Musashi RNA binding protein 2 (MSI2) in Gallus gallus

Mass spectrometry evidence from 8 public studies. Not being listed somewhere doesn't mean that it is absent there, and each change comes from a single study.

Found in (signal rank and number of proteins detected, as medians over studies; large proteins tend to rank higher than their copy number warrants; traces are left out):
• midbrain  #820 of 5800 (1 study)
• embryonic fibroblasts  #1300 of 2300 (1 study)
• DT40 cells  #2100 of 5100 (2 studies, 2000 to 2100)
• chondrogenic micromass culture  #2300 of 5900 (1 study)
• brain  #2700 of 6300 (1 study)
• bursa of Fabricius (Gallus gallus with Reticuloendotheliosis virus)  #2600 of 5600 (1 study)
• liver  #3300 of 5300 (1 study)